RAB21, Ras-related protein Rab-21, Macaca mulatta

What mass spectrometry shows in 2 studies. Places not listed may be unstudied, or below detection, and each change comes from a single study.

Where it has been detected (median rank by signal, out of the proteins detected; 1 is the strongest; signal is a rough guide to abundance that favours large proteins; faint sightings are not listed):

carotid artery  no. 680 of 4500 (1 study)
hypothalamus  no. 840 of 6100 (1 study)
kidney  no. 900 of 5900 (1 study)
pituitary gland  no. 1100 of 7200 (1 study)
aortic arch  no. 880 of 4800 (1 study)
cecum  no. 1100 of 6500 (1 study)
adrenal gland  no. 1100 of 7100 (1 study)
supramarginal gyrus  no. 1100 of 6200 (1 study)
lung  no. 1300 of 6200 (1 study)
thymus  no. 1300 of 6800 (1 study)
femoral artery  no. 970 of 3500 (1 study)
hippocampus  no. 1300 of 5800 (1 study)
duodenum  no. 1400 of 5900 (1 study)
femoral vein  no. 1100 of 3300 (1 study)
ovary  no. 1300 of 4400 (1 study)
superior temporal gyrus  no. 1500 of 6000 (1 study)
fallopian tube  no. 1600 of 6400 (1 study)
frontal pole  no. 1600 of 6000 (1 study)
ileocecum  no. 1600 of 5300 (1 study)
dorsolateral prefrontal cortex  no. 730 of 1100 (1 study)
thyroid gland  no. 1600 of 5000 (1 study)
spleen  no. 1900 of 6400 (1 study)
stomach  no. 2000 of 6600 (1 study)
pancreas  no. 1800 of 5300 (1 study)
facial skin  no. 1400 of 3400 (1 study)
liver  no. 1900 of 4900 (1 study)
heart  no. 1600 of 3300 (1 study)
uterus  no. 2200 of 4800 (1 study)
skin of back  no. 3200 of 5300 (1 study)